**5,10-Methenyltetrahydrofolic acid**

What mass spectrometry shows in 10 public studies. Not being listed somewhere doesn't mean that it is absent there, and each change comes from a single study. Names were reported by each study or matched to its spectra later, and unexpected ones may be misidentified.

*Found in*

liver (Mus musculus)  2 studies
blood (Homo sapiens)  1 study
A375 cells (Homo sapiens)  1 study
A375-VR cells (Homo sapiens)  1 study
hippocampus (Mus musculus)  1 study
peripheral blood mononuclear cells (Mus musculus)  1 study
spleen macrophages (Mus musculus)  1 study
liver macrophages (Mus musculus)  1 study
CD8 CAR-T cells (Mus musculus)  1 study
spleen (Mus musculus)  1 study
bone marrow-derived macrophages (Mus musculus)  1 study
bone marrow-derived macrophages (Mus musculus with Escherichia coli)  1 study
liver (Rattus norvegicus)  1 study
feces (microbial community with Mus musculus)  1 study

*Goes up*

HbbTh3/+ beta-thalassemia model vs wild type [spleen of aged C57BL/6 mice]: 2.1-fold (n=9)

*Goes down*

7 Gy irradiation vs not irradiated, both after saline infusion [stool of mice]: 3.6-fold (n=4)